## Uncharacterized protein (TGGT1_315750), Toxoplasma gondii

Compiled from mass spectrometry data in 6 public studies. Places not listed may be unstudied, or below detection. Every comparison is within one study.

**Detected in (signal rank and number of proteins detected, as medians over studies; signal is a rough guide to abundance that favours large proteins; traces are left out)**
  cultured cells; #1100 of 2600 (1 study)
  tachyzoites; #2000 of 4400 (3 studies, 1100 to 2100)

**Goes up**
  1% oxygen vs 21% oxygen, in parasites with wild-type TgPRO [Toxoplasma gondii tachyzoites (RH dKU80 background) complemented with TgPRO, grown in human fibroblasts and isolated]: 1.4-fold (n=3)

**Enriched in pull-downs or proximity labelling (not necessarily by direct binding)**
  TgTEP-TurboID vs wild type, 30 min biotin [streptavidin pull-downs of biotinylated proteins from Toxoplasma gondii RH tachyzoites]: quantified only in TgTEP-TurboID 30 min (n=3)

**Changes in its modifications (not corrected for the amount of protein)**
  T54 phosphorylation (TGGT1_315750): wild-type RON13 complementation vs RON13 knock-down [extracellular RH ΔKu80 Toxoplasma gondii tachyzoites harvested from human foreskin fibroblast cultures]: 7.6-fold higher (n=4)